Helicobacter pylori Ribosomal protein uS12 methylthiotransferase RimO (rimO)

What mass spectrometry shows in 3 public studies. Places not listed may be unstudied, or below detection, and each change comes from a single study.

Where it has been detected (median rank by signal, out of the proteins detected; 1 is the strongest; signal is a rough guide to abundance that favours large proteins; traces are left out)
• cultured cells; #670 of 1100 (3 studies, 600 to 760)

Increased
• shaving supernatant of live Helicobacter pylori strain J99 cells; trypsin shaving vs no trypsin, 10 min, unfixed cells: 2× (n=4)
• shaving supernatant of live Helicobacter pylori strain J99 cells; trypsin shaving vs no trypsin, 20 min, unfixed cells: 1.7× (n=4)
• shaving supernatant of live Helicobacter pylori strain J99 cells; trypsin shaving vs no trypsin, 30 min, unfixed cells: 2.4× (n=4)